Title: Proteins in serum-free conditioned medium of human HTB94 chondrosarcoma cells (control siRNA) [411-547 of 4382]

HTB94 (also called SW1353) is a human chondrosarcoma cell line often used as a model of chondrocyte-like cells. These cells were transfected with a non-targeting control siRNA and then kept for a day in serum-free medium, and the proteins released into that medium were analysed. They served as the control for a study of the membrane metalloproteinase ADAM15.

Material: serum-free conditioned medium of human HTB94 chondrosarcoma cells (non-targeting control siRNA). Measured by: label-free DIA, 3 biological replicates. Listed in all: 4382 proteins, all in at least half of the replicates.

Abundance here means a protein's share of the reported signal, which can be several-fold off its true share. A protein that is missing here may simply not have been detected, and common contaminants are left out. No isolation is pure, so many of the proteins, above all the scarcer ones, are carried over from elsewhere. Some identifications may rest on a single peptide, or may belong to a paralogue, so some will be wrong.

PABPC1 (Polyadenylate-binding protein 1): 0.04%, usual location: cytoplasm and stress granule; MAT2A (S-adenosylmethionine synthase isoform type-2): 0.04%; OAF (Out at first protein homolog): 0.039%; GM2A (Ganglioside GM2 activator): 0.039%, usual location: lysosome; SRP14 (Signal recognition particle 14 kDa protein): 0.039%, usual location: cytoplasm; ATRX (Transcriptional regulator ATRX): 0.039%, usual location: nucleus and chromosome; TLN1 (Talin-1): 0.039%, usual location: cell projection and ruffle membrane; CFL2 (Cofilin-2): 0.039%, usual location: nucleus and cytoplasm.
PRDX2 (Peroxiredoxin-2): 0.039%, usual location: cytoplasm; EIF4B (Eukaryotic translation initiation factor 4B): 0.039%; IQGAP1 (Ras GTPase-activating-like protein IQGAP1): 0.039%, usual location: cell membrane and nucleus; G3BP1 (Ras GTPase-activating protein-binding protein 1): 0.039%, usual location: cytoplasm and cytosol; SSBP1 (Single-stranded DNA-binding protein, mitochondrial): 0.039%, usual location: mitochondrion; CCT4 (T-complex protein 1 subunit delta): 0.039%, usual location: cytoplasm and melanosome; FBN1 (Fibrillin-1): 0.038%, usual location: secreted and extracellular space; ARHGAP35 (Rho GTPase-activating protein 35): 0.038%, usual location: cytoplasm and cytoskeleton.
MTAP (S-methyl-5'-thioadenosine phosphorylase): 0.038%, usual location: cytoplasm and nucleus; GALNT2 (Polypeptide N-acetylgalactosaminyltransferase 2): 0.038%, usual location: Golgi and secreted; CBX5 (Chromobox protein homolog 5): 0.038%, usual location: nucleus and chromosome; COPA (Coatomer subunit alpha): 0.038%, usual location: cytoplasm and Golgi; SYNCRIP (Heterogeneous nuclear ribonucleoprotein Q): 0.038%, usual location: cytoplasm and microsome; RPL21 (Large ribosomal subunit protein eL21): 0.038%, usual location: cytoplasm and cytosol; RNH1 (Ribonuclease inhibitor): 0.037%, usual location: cytoplasm and nucleus; CACYBP (Calcyclin-binding protein): 0.037%, usual location: nucleus and cytoplasm.
BMP1 (Bone morphogenetic protein 1): 0.037%, usual location: Golgi and secreted; RPS5 (Small ribosomal subunit protein uS7): 0.037%, usual location: cytoplasm and nucleus; RPS24 (Small ribosomal subunit protein eS24): 0.037%, usual location: cytoplasm and nucleus; GOLM1 (Golgi membrane protein 1): 0.037%, usual location: Golgi; VPS26A (Vacuolar protein sorting-associated protein 26A): 0.037%, usual location: cytoplasm and endosome membrane; CPVL (Probable serine carboxypeptidase CPVL): 0.037%; PPP2R1A (Serine/threonine-protein phosphatase 2A 65 kDa regulatory subunit A alpha isoform): 0.037%, usual location: cytoplasm and nucleus; PTPRK (Receptor-type tyrosine-protein phosphatase kappa): 0.037%, usual location: cell junction and adherens junction.
RANBP1 (Ran-specific GTPase-activating protein): 0.037%; PSMB4 (Proteasome subunit beta type-4): 0.037%, usual location: cytoplasm and nucleus; VCAN (Versican core protein): 0.037%, usual location: secreted and extracellular space; RPL4 (Large ribosomal subunit protein uL4): 0.036%, usual location: cytoplasm; PAFAH1B2 (Platelet-activating factor acetylhydrolase IB subunit alpha2): 0.036%, usual location: cytoplasm; RPS19 (Small ribosomal subunit protein eS19): 0.036%, usual location: cytoplasm and nucleus; NUCB2 (Nucleobindin-2): 0.036%, usual location: Golgi and membrane; PCBP2 (Poly(rC)-binding protein 2): 0.036%, usual location: nucleus and cytoplasm.
PSME2 (Proteasome activator complex subunit 2): 0.036%; RPS25 (Small ribosomal subunit protein eS25): 0.036%, usual location: cytoplasm; RPL6 (Large ribosomal subunit protein eL6): 0.036%, usual location: cytoplasm and cytosol; CPPED1 (Serine/threonine-protein phosphatase CPPED1): 0.036%, usual location: cytoplasm; DPYSL2 (Dihydropyrimidinase-related protein 2): 0.036%, usual location: cytoplasm and cytosol; NAMPT (Nicotinamide phosphoribosyltransferase): 0.036%, usual location: nucleus and cytoplasm; NARS1 (Asparagine--tRNA ligase, cytoplasmic): 0.036%, usual location: cytoplasm; ATIC (Bifunctional purine biosynthesis protein ATIC): 0.035%, usual location: cytoplasm and cytosol.
DDB1 (DNA damage-binding protein 1): 0.035%, usual location: cytoplasm and nucleus; APLP2 (Amyloid beta precursor like protein 2): 0.035%, usual location: cell membrane and nucleus; BOLA2 (BolA-like protein 2): 0.035%, usual location: cytoplasm and nucleus; PHGDH (D-3-phosphoglycerate dehydrogenase): 0.035%; SSB (Lupus La protein): 0.035%, usual location: nucleus; FH (Fumarate hydratase, mitochondrial): 0.035%, usual location: mitochondrion and cytoplasm; SNRPF (Small nuclear ribonucleoprotein F): 0.035%, usual location: cytoplasm and cytosol; KARS1 (Lysine--tRNA ligase): 0.035%, usual location: cytoplasm and cytosol.
HNRNPL (Heterogeneous nuclear ribonucleoprotein L): 0.035%, usual location: nucleus and nucleoplasm; RARS1 (Arginine--tRNA ligase, cytoplasmic): 0.034%, usual location: cytoplasm and cytosol; SNRPD1 (Small nuclear ribonucleoprotein Sm D1): 0.034%, usual location: cytoplasm and cytosol; LASP1 (LIM and SH3 domain protein 1): 0.034%, usual location: cytoplasm and cell cortex; RAB11B (Ras-related protein Rab-11B): 0.034%, usual location: recycling endosome membrane and cytoplasmic vesicle; NTM (Neurotrimin): 0.034%, usual location: cell membrane; SUMO1 (Small ubiquitin-related modifier 1): 0.034%, usual location: nucleus and cytoplasm; GOT2 (Aspartate aminotransferase, mitochondrial): 0.034%, usual location: mitochondrion and cell membrane.
CNN3 (Calponin-3): 0.034%; OLA1 (Obg-like ATPase 1): 0.034%, usual location: cytoplasm and nucleus; PSMA2 (Proteasome subunit alpha type-2): 0.034%, usual location: cytoplasm and nucleus; NASP (Nuclear autoantigenic sperm protein): 0.034%, usual location: cytoplasm and nucleus; GSPT2 (Eukaryotic peptide chain release factor GTP-binding subunit ERF3B): 0.034%, usual location: cytoplasm; LGALS3 (Galectin-3): 0.034%, usual location: cytoplasm and nucleus; AARS1 (Alanine--tRNA ligase, cytoplasmic): 0.034%, usual location: cytoplasm and nucleus; ARPC4 (Actin-related protein 2/3 complex subunit 4): 0.034%, usual location: cytoplasm and cytoskeleton.
PTPA (Serine/threonine-protein phosphatase 2A activator): 0.033%, usual location: cytoplasm and nucleus; VPS35 (Vacuolar protein sorting-associated protein 35): 0.033%, usual location: cytoplasm and membrane; DYNLL2 (Dynein light chain 2, cytoplasmic): 0.033%, usual location: cytoplasm and cytoskeleton; PPP2CA (Serine/threonine-protein phosphatase 2A catalytic subunit alpha isoform): 0.033%, usual location: cytoplasm and nucleus; CNDP2 (Cytosolic non-specific dipeptidase): 0.033%, usual location: cytoplasm; CAPRIN1 (Caprin-1): 0.033%, usual location: cytoplasm and cytoplasmic ribonucleoprotein granule; PSMA3 (Proteasome subunit alpha type-3): 0.033%, usual location: cytoplasm and nucleus; HSPA13 (Heat shock 70 kDa protein 13): 0.033%, usual location: microsome and endoplasmic reticulum.
NONO (Non-POU domain-containing octamer-binding protein): 0.033%, usual location: nucleus and nucleolus; LRRC59 (Leucine-rich repeat-containing protein 59): 0.033%, usual location: microsome membrane and endoplasmic reticulum; LIPA (Lysosomal acid lipase/cholesteryl ester hydrolase): 0.033%, usual location: lysosome; STRAP (Serine-threonine kinase receptor-associated protein): 0.033%, usual location: cytoplasm and nucleus; MYL12B/MYL12A (Myosin regulatory light chain 12B): 0.033%; CDH11 (Cadherin-11): 0.033%, usual location: cell membrane; SERPINH1 (Serpin H1): 0.032%, usual location: endoplasmic reticulum; PNP (Purine nucleoside phosphorylase): 0.032%, usual location: cytoplasm.
LSM3 (U6 snRNA-associated Sm-like protein LSm3): 0.032%, usual location: nucleus; IPO7 (Importin-7): 0.032%, usual location: cytoplasm and nucleus; RAC1 (Ras-related C3 botulinum toxin substrate 1): 0.032%, usual location: cell membrane and melanosome; CS (Citrate synthase, mitochondrial): 0.032%, usual location: mitochondrion; RPL24 (Large ribosomal subunit protein eL24): 0.032%, usual location: cytoplasm; SRI (Sorcin): 0.032%, usual location: cytoplasm and sarcoplasmic reticulum membrane; PLBD2 (Putative phospholipase B-like 2): 0.032%, usual location: lysosome; PPIF (Peptidyl-prolyl cis-trans isomerase F, mitochondrial): 0.032%, usual location: mitochondrion.
B3GLCT (Beta-1,3-glucosyltransferase): 0.032%, usual location: endoplasmic reticulum; PPA2 (Inorganic pyrophosphatase 2, mitochondrial): 0.032%, usual location: mitochondrion; PDLIM1 (PDZ and LIM domain protein 1): 0.032%, usual location: cytoplasm and cytoskeleton; ERP44 (Endoplasmic reticulum resident protein 44): 0.031%, usual location: endoplasmic reticulum; GPS1 (COP9 signalosome complex subunit 1): 0.031%, usual location: cytoplasm and nucleus; PRPF19 (Pre-mRNA-processing factor 19): 0.031%, usual location: nucleus and nucleoplasm; SFN (14-3-3 protein sigma): 0.031%, usual location: cytoplasm and nucleus; IFI30 (Gamma-interferon-inducible lysosomal thiol reductase): 0.031%, usual location: secreted and lysosome.
RPL15 (Large ribosomal subunit protein eL15): 0.031%, usual location: cytoplasm; MAPK1 (Mitogen-activated protein kinase 1): 0.031%, usual location: cytoplasm and cytoskeleton; EZR (Ezrin): 0.031%, usual location: apical cell membrane and cell projection; CSTF2 (Cleavage stimulation factor subunit 2): 0.031%, usual location: nucleus; SHISA5 (Protein shisa-5): 0.031%, usual location: endoplasmic reticulum and nucleus; EIF3J (Eukaryotic translation initiation factor 3 subunit J): 0.031%, usual location: cytoplasm; GLRX3 (Glutaredoxin-3): 0.03%, usual location: cytoplasm and cytosol; GSN (Gelsolin): 0.03%, usual location: cytoplasm and cytoskeleton.
YIPF3 (Protein YIPF3): 0.03%, usual location: cell membrane and cytoplasm; PAFAH1B1 (Platelet-activating factor acetylhydrolase IB subunit beta): 0.03%, usual location: cytoplasm and cytoskeleton; RPL35 (Large ribosomal subunit protein uL29): 0.03%, usual location: cytoplasm; G6PD (Glucose-6-phosphate 1-dehydrogenase): 0.03%, usual location: cytoplasm and cytosol; ARCN1 (Coatomer subunit delta): 0.03%, usual location: cytoplasm and Golgi; LFNG (Beta-1,3-N-acetylglucosaminyltransferase lunatic fringe): 0.03%, usual location: Golgi; RPL36A/RPL36AL (Large ribosomal subunit protein eL42): 0.03%, usual location: cytoplasm; SF3B3 (Splicing factor 3B subunit 3): 0.03%, usual location: nucleus.
RPS14 (Small ribosomal subunit protein uS11): 0.03%, usual location: cytoplasm and nucleus; EXT1 (Exostosin-1): 0.03%, usual location: Golgi and endoplasmic reticulum; PSMB2 (Proteasome subunit beta type-2): 0.03%, usual location: cytoplasm and nucleus; CAPNS1 (Calpain small subunit 1): 0.03%, usual location: cytoplasm and cell membrane; ACOT7 (Cytosolic acyl coenzyme A thioester hydrolase): 0.029%, usual location: cytoplasm and cytosol; ACTR3 (Actin-related protein 3): 0.029%, usual location: cytoplasm and cytoskeleton; XRCC6 (X-ray repair cross-complementing protein 6): 0.029%, usual location: nucleus and chromosome; EIF3C (Eukaryotic translation initiation factor 3 subunit C): 0.029%, usual location: cytoplasm.
BTD (Biotinidase): 0.029%, usual location: secreted and extracellular space; ELAVL1 (ELAV-like protein 1): 0.029%, usual location: cytoplasm and nucleus; RPL28 (Large ribosomal subunit protein eL28): 0.029%, usual location: cytoplasm; B4GAT1 (Beta-1,4-glucuronyltransferase 1): 0.029%, usual location: Golgi; HSPH1 (Heat shock protein 105 kDa): 0.029%, usual location: cytoplasm; SRSF2 (Serine/arginine-rich splicing factor 2): 0.029%, usual location: nucleus and nucleoplasm; REXO2 (Oligoribonuclease, mitochondrial): 0.029%, usual location: mitochondrion and cytoplasm; RPL26 (Large ribosomal subunit protein uL24): 0.029%, usual location: cytoplasm.
HIBADH (3-hydroxyisobutyrate dehydrogenase, mitochondrial): 0.029%, usual location: mitochondrion.